**bub-1 (Mitotic checkpoint serine/threonine-protein kinase bub-1) in Caenorhabditis elegans**

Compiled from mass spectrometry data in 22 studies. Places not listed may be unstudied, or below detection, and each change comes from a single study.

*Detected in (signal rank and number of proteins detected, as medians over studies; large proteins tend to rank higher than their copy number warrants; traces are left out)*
- embryo  rank 780 of 1900 (1 study)
- whole animal  rank 1800 of 5500 (2 studies, 1600 to 2000)
- young adult  rank 2100 of 5200 (2 studies, 870 to 3400)
- gravid adult  rank 1700 of 3400 (1 study)
- whole organism  rank 2200 of 4100 (6 studies, 2000 to 3100)
- whole body  rank 2600 of 5200 (6 studies, 1200 to 3200)
- L4 larva  rank 3400 of 6000 (1 study)

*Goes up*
- single whole adult Caenorhabditis elegans worms | adult day 10 vs adult day 5 | 1.9-fold (n=10)
- 1-day-old adult Caenorhabditis elegans sek-1 mutant worms | cisplatin (300 ug/ml, 6 h) vs untreated, in sek-1 mutants | 1.3-fold (n=4)

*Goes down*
- whole adult C. elegans worms | daf-2(e1370) vs wild type, both at day 15 of adulthood | 2.8-fold (n=4)

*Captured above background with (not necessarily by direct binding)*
- streptavidin pull-downs of biotinylated proteins from whole Caenorhabditis elegans animals | DAF-16::TurboID pull-down vs control line pull-down, wild-type background | 92-fold (n=3)
- streptavidin pull-downs of biotinylated proteins from whole Caenorhabditis elegans animals | DAF-16::TurboID pull-down in daf-2(e1370) vs control line pull-down | 78-fold (n=3)

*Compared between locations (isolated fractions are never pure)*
- Caenorhabditis elegans | gonad vs intestine, tissue pooled from five worms | quantified only in gonad, 5 worms (n=4)